== H2-Q1, Histocompatibility 2, Q region locus 1, Mus musculus ==

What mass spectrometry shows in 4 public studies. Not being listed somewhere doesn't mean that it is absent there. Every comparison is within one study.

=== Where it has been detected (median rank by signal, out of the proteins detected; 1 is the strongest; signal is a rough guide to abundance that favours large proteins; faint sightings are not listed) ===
CD8+ T cells	#4600 of 7900 (1 study)

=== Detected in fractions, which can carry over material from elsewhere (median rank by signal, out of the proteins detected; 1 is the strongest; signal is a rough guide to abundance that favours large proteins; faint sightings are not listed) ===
cultured cancer cell lines, extracellular vesicles	#140 of 1400 (1 study)
brown adipocytes, mitochondria	#440 of 3200 (1 study)

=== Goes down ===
medium from Atg7 knockout adipocytes vs medium from wild type adipocytes, both on high-fat diet [medium conditioned for 24 h by gonadal white adipose tissue adipocytes from high-fat-diet-fed mice]: 8.6× (n=4)